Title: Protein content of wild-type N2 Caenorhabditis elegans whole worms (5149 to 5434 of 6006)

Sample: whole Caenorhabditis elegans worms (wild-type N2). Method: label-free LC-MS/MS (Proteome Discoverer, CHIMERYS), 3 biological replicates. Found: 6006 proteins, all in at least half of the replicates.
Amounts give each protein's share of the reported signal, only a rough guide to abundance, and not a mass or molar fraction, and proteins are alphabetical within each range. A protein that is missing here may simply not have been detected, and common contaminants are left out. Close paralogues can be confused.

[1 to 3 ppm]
symbol	description
aat-2	Amino Acid Transporter
acl-8	PlsC domain-containing protein
acs-16	AMP-binding domain-containing protein
acs-3	Long-chain-fatty-acid--CoA ligase
add-2	Adducin-related protein 2
adpr-1	WD_REPEATS_REGION domain-containing protein
afmd-2	Abhydrolase_3 domain-containing protein
agt-2	AlkylGuanine DNA alkylTransferase
algn-8	Dolichyl pyrophosphate Glc1Man9GlcNAc2 alpha-1,3-glucosyltransferase
amt-4	Ammonium transporter
amx-1	Lysine-specific histone demethylase 1B homolog
anmt-1	Nicotinamide N-methyltransferase
anmt-3	Amine N-MethylTransferase
ape-1	Apoptotic enhancer 1 protein
aph-1	Gamma-secretase subunit aph-1
atg-16.2	Autophagic-related protein 16.2
athp-2	AT Hook plus PHD finger transcription factor
B0228.1	Uncharacterized protein B0228.1
bath-42	BTB and MATH domain-containing protein 42
baz-2	Bromodomain adjacent to zinc finger domain protein 2
bed-2	BED-type domain-containing protein
best-24	Bestrophin homolog 24
bir-1	Chromosomal passenger complex protein bir-1
brc-2	DNA repair protein brc-2
C01B10.9	bis(5'-adenosyl)-triphosphatase
C02F5.5	Uncharacterized protein C02F5.5
C05C12.5	Phosphoprotein
C06A6.2	MADF domain-containing protein
C09D4.4	DUF676 domain-containing protein
C14B1.2	Conserved plasma membrane protein
C14B1.3	F-box domain-containing protein
C14H10.2	JAKMIP_CC3 domain-containing protein
C16D9.4	Alpha-1,6-mannosyl-glycoprotein 2-beta-N-acetylglucosaminyltransferase
C24D10.4	ER to Golgi transport-related protein
C25E10.12	UPF0046 protein C25E10.12
C26B9.1	PH domain-containing protein
C27D8.4	Epimerase domain-containing protein
C28C12.12	DUF4806 domain-containing protein
C31B8.7	Glycosyltransferase family 92 protein
C34H4.1	CUB_2 domain-containing protein
C39B5.6	Glutamyl-tRNA(Gln) amidotransferase subunit B, mitochondrial
C46H11.2	Flavin-containing monooxygenase
C47E8.4	Protein FAM50 homolog
C49A9.5	Uncharacterized protein
C50B6.3	DUF3452 domain-containing protein
C53A5.17	tRNA (guanine(37)-N(1))-methyltransferase
C54G4.9	RAP domain-containing protein
C56A3.4	RING-type domain-containing protein
cam-1	Tyrosine-protein kinase receptor cam-1
catp-5	Cation-transporting ATPase catp-5
ccch-3	C3H1-type domain-containing protein
cdh-10	CaDHerin family
cdk-5	Cyclin-dependent-like kinase 5
ced-6	Cell death protein 6
ceeh-2	Epoxide hydrolase 2
CELE_D1086.17	Lipoprotein
CELE_D2085.7	Integrase
CELE_F08G12.1	Rab-like protein 6
CELE_F11A10.6	Transmembrane protein 115
CELE_F12E12.11	Short-chain dehydrogenase/reductase SDR
CELE_F16B12.6	AAA domain-containing protein
CELE_F16H6.10	FTH domain-containing protein
CELE_F17E9.5	DUF7087 domain-containing protein
CELE_F23F1.4	DUF7753 domain-containing protein
CELE_F26F4.12	Ankyrin_rpt-contain_dom domain-containing protein
CELE_F26G1.5	DB domain-containing protein
CELE_F32D8.4	PIH1 domain-containing protein
CELE_F32H2.10	CCR4-NOT transcription complex subunit 11
CELE_F36A2.2	Dus domain-containing protein
CELE_F37B12.3	ditrans,polycis-polyprenyl diphosphate synthase [(2E,6E)-farnesyldiphosphate specific]
CELE_F38E9.1	PLCXc domain-containing protein
CELE_F40F11.3	Trigger_C domain-containing protein
CELE_F44G4.3	Uncharacterized protein
CELE_F52B11.5	FBD domain-containing protein
CELE_F54B8.4	Small, acid-soluble spore protein gamma-type
CELE_F54E7.9	N-acetyltransferase domain-containing protein
CELE_F55A11.1	Multiple coagulation factor deficiency protein 2
CELE_F56A8.5	F-box domain-containing protein
CELE_K06A5.2	DUF389 domain membrane protein
CELE_K07H8.2	Divalent cation transporter
CELE_K12D12.5	RNase H type-1 domain-containing protein
CELE_M01G5.1	NARG2_C domain-containing protein
CELE_R02D3.8	Exonuclease domain-containing protein
CELE_R07E4.5	VWFA domain-containing protein
CELE_T08B6.4	Endo/exonuclease/phosphatase domain-containing protein
CELE_T11G6.5	SET domain-containing protein
CELE_T12B3.2	MFS domain-containing protein
CELE_T16G1.7	CHK domain-containing protein
CELE_T21B6.3	Apple domain-containing protein
CELE_T23B3.1	Movement protein
CELE_T23B5.3	C3H1-type domain-containing protein
CELE_T23G11.11	Transmembrane protein
CELE_T24H7.3	DUF727 domain-containing protein
CELE_T25B2.2	Uncharacterized protein
CELE_T25D3.4	MFS domain-containing protein
CELE_T27E9.2	Cytochrome b-c1 complex subunit 6
CELE_W02B12.11	Beta-1,4-N-acetylgalactosaminyltransferase
CELE_W05H12.1	Activin_recp domain-containing protein
CELE_Y32H12A.8	WD_REPEATS_REGION domain-containing protein
CELE_Y37E11B.10	BRCT domain-containing protein
CELE_Y37H2A.14	Transmembrane protein
CELE_Y37H9A.1	Copper transport protein 86
CELE_Y38C1AA.7	DUF7087 domain-containing protein
CELE_Y45G5AM.7	Cilia- and flagella-associated protein 157
CELE_Y46G5A.18	R3H-assoc domain-containing protein
CELE_Y49A10A.2	Uncharacterized protein
CELE_Y51A2D.13	Phospholipase D domain protein
CELE_Y51F10.11	Defect at low temperature protein 1
CELE_Y53F4B.9	AAA domain-containing protein
CELE_Y54G2A.26	Histone acetyltransferase
CELE_Y56A3A.2	Membrane-bound transcription factor site-2 protease
CELE_Y6B3B.4	SCAPER_N domain-containing protein
CELE_Y92H12BL.5	Nudix hydrolase domain-containing protein
CELE_Y92H12BL.7	Rho-GAP domain-containing protein
CELE_ZC155.4	GP-PDE domain-containing protein
CELE_ZK154.4	Uncharacterized protein
CELE_ZK185.5	ZT_dimer domain-containing protein
CELE_ZK524.4	Protein kinase domain-containing protein
cest-1.2	Carboxylic ester hydrolase
cest-5.2	Carboxyl ESTerase domain containing
chtb-1	Chitin binding domain (ChtBD2) containing chtb-1
cka-2	Choline kinase A2
cla-1	Protein clarinet
clec-160	C-type lectin domain-containing protein 160
clec-72	C-type lectin domain-containing protein
col-14	Cuticle collagen 14
col-149	Col_cuticle_N domain-containing protein
col-175	Col_cuticle_N domain-containing protein
col-42	Col_cuticle_N domain-containing protein
cox-11	Cytochrome OXidase assembly protein
cpd-2	Peptidase_M14 domain-containing protein
cpg-4	Chondroitin proteoglycan 4
cpna-3	VWFA domain-containing protein
ctsa-4.1	Serine carboxypeptidase ctsa-4.1
cubn-1	Cubilin homolog
cyl-1	Cyclin L homolog cyl-1
cyp-34a9	CYtochrome P450 family
daf-16	Forkhead box protein O
daz-1	DAZ protein 1
dcar-1	G_PROTEIN_RECEP_F1_2 domain-containing protein
dec-7	Defecation cycle abnormal dec-7
dnj-22	J domain-containing protein
dpf-7	Dipeptidyl Peptidase Four (IV) family
dpy-22	Mediator of RNA polymerase II transcription subunit 12
dpy-31	Zinc metalloproteinase dpy-31
edg-1	Protein edg-1
egg-5	Inactive protein-tyrosine phosphatase egg-5
egl-15	receptor protein-tyrosine kinase
egl-3	Neuroendocrine convertase 2
elpc-4	Elongator complex protein 4
eng-1	mannosyl-glycoprotein endo-beta-N-acetylglucosaminidase
eral-1	GTPase Era, mitochondrial
erd-2.1	ER lumen protein-retaining receptor erd-2.1
F13E9.13	Uncharacterized protein F13E9.13, mitochondrial
F31D4.5	Pleckstrin homology domain-containing family D member 1
F42H10.2	Uncharacterized protein F42H10.2
F44E2.7	Putative zinc finger protein F44E2.7
fbxa-64	F-box domain-containing protein
fbxc-2	F-box C protein
fcmt-1	Fatty acid C-Methyl Transferase
flh-1	FLYWCH transcription factor 1
fog-2	F-box domain-containing protein
gid-7	WD_REPEATS_REGION domain-containing protein
gla-3	C3H1-type domain-containing protein
gldr-2	PAP-associated domain-containing protein
glh-3	ATP-dependent RNA helicase glh-3
gpa-12	Guanine nucleotide-binding protein alpha-12 subunit
gpx-3	Glutathione peroxidase 3
grd-14	GRounDhog (Hedgehog-like family)
grk-2	G protein-coupled receptor kinase 2
gtf-2h3	General transcription factor IIH subunit 3
hcp-4	CENP-C-like protein HCP-4
hhat-1	Homolog of Hedgehog AcylTransferase
hyl-1	TLC domain-containing protein
ima-1	Importin subunit alpha-1
jun-1	Transcription factor jun-1
K02F3.12	Putative ATP-dependent DNA helicase Q1
kbp-3	Kinetochore-binding protein 3
kbrl-1	NF-kappa-B inhibitor-interacting Ras-like protein
lec-11	Galectin
let-49	Mediator of RNA polymerase II transcription subunit 7
lgl-1	LGL-1
lin-14	Protein lin-14
lron-10	ELRR (Extracellular Leucine-Rich Repeat) ONly
lsy-22	STI1 domain-containing protein
math-24	MATH (Meprin-associated Traf homology) domain containing
mct-5	MFS domain-containing protein
mdt-19	Mediator of RNA polymerase II transcription subunit 19
mdt-22	Mediator of RNA polymerase II transcription subunit 22
memo-1	Protein memo-1 homolog
mtq-2	MTS domain-containing protein
mua-3	Transmembrane cell adhesion receptor mua-3
mut-14	MUTator
mys-2	Histone acetyltransferase
ncs-3	Neuronal Calcium Sensor family
nmat-2	Nicotinamide/nicotinic acid mononucleotide adenylyltransferase 2
nop-1	Pseudocleavage protein nop-1
nrde-4	ANK_REP_REGION domain-containing protein
nsph-2	Nematode Specific Peptide family
otub-3	OTU domain-containing protein
par-4	Serine/threonine-protein kinase par-4
pde-4	Probable 3',5'-cyclic-AMP phosphodiesterase pde-4
perm-5	PERMeable eggshell
pes-23	MFS domain-containing protein
pgal-1	Probable peptidyl-alpha-hydroxyglycine alpha-amidating lyase pgal-1
pha-1	Pha-1 protein
phat-4	PHAryngeal gland Toxin-related
pho-13	Intestinal acid PHOsphatase
pigo-1	GPI ethanolamine phosphate transferase 3
pigu-1	PhosphatidylInositol Glycan anchor biosynthesis class T
pisy-1	CDP-diacylglycerol--inositol 3-phosphatidyltransferase
pole-2	Probable DNA polymerase epsilon subunit 2
pqn-31	Prion-like-(Q/N-rich)-domain-bearing protein
pqn-32	DB domain-containing protein
prhg-1	Pleckstrin homology and RHoGef (RhoGEF) domain containing
R07G3.7	Uncharacterized protein R07G3.7
rad-51	DNA repair protein RAD51 homolog
rad-54.b	DNA repair and recombination protein RAD54B
riok-3	Serine/threonine-protein kinase RIO3
rme-4	UDENN domain-containing protein
rnf-145	RING finger protein 145 homolog
row-1	Relative of Woc homolog
rtel-1	Regulator of telomere elongation helicase 1 homolog
scl-2	SCP domain-containing protein
sec-20	Yeast SEC homolog
sel-12	Presenilin sel-12
set-14	SET domain-containing protein 14
set-16	Histone-lysine N-methyltransferase
ska-3	Spindle and Kinetochore-Associated protein homolog
skpt-1	F-box domain-containing protein
skr-17	Skp1-related protein
smc-6	Structural maintenance of chromosomes protein 6 homolog smc-6
sms-1	Phosphatidylcholine:ceramide cholinephosphotransferase 1
snf-5	Sodium-dependent transporter snf-5
snpc-3.4	snRNA-activating protein complex subunit 3
sor-1	Sop-2-related protein 1
sor-3	Sop-2-related protein 3
suds-3	DUF2040 domain-containing protein
sumv-1	Protein sumv-1
syd-2	Liprin-alpha
T07F12.1	Steroid-phosphate phosphatase
taf-5	Transcription initiation factor TFIID subunit 5
tag-325	WW domain-containing protein tag-325
tag-353	Ubiquitin-like domain-containing protein
tba-5	Tubulin alpha chain
tfbm-1	Dimethyladenosine transferase 1, mitochondrial
tmd-2	TropoMoDulin
tut-2	Cytoplasmic tRNA 2-thiolation protein 2
ugt-11	glucuronosyltransferase
ugt-20	glucuronosyltransferase
ule-1	Chitin-binding type-2 domain-containing protein
ung-1	Uracil-DNA glycosylase
vab-1	Ephrin receptor 1
vnut-1	MFS domain-containing protein
vpat-1	MFS domain-containing protein
vps-51	Vacuolar protein sorting-associated protein 51 homolog
wht-7	ABC transporter domain-containing protein
wrt-10	WaRThog (Hedgehog-like family)
zen-4	Kinesin-like protein
zfp-1	Zinc finger protein zfp-1
zgpa-1	Zinc finger CCCH-type with G patch domain-containing protein
ZK856.11	Probable RNA-binding protein EIF1AD

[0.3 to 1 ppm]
gene	protein
abts-2	Anion transporter ABTS-2
B0334.4	PRELI/MSF1 domain-containing protein
CELE_D1007.8	Nucleic acid-binding, OB-fold protein
CELE_F56C11.3	Sulfhydryl oxidase
CELE_F56C9.3	ZT_dimer domain-containing protein
CELE_K10C3.4	Transmembrane protein 98
CELE_K11D9.3	MFS domain-containing protein
CELE_R10E9.2	Major sperm protein
CELE_T19D12.1	VWFA domain-containing protein
CELE_Y105C5B.19	Major sperm protein
dhhc-6	Palmitoyltransferase
epg-4	Ectopic P granules protein 4
F37A4.4	Ankyrin repeat-containing protein F37A4.4
gba-3	Putative glucosylceramidase 3
kcc-3	Potassium/chloride cotransporter 3
mes-6	Polycomb protein mes-6
mnr-1	Menorin
pcs-1	Glutathione gamma-glutamylcysteinyltransferase
plx-1	Sema domain-containing protein
psf-1	Probable DNA replication complex GINS protein PSF1
sek-3	Protein kinase domain-containing protein
spp-8	Saposin B-type domain-containing protein
toe-2	Target of ERK kinase mpk-1
wrt-2	WaRThog (Hedgehog-like family)